**ROMO1 (reactive oxygen species modulator 1) in Sus scrofa [A1XQR6]**

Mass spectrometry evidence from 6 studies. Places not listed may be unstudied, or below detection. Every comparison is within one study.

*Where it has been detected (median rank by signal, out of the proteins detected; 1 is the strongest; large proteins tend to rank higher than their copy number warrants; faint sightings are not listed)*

- liver | no. 1800 of 5600 (1 study)
- longissimus dorsi muscle | no. 2100 of 5100 (1 study)
- anterior pituitary cells | no. 2500 of 6400 (1 study)
- right ventricle | no. 2400 of 5000 (1 study)
- right atrium | no. 2500 of 5200 (1 study)
- heart left ventricle | no. 2300 of 3500 (1 study)
- left ventricle | no. 2900 of 5000 (1 study)
- pancreatic ductal organoids | no. 3900 of 8300 (1 study)
- left atrium | no. 3100 of 5200 (1 study)

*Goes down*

- 6 months vs 0 months old, large-body Lijiang pigs, in longissimus dorsi muscle of large-body Lijiang pigs: 1.6-fold (n=3)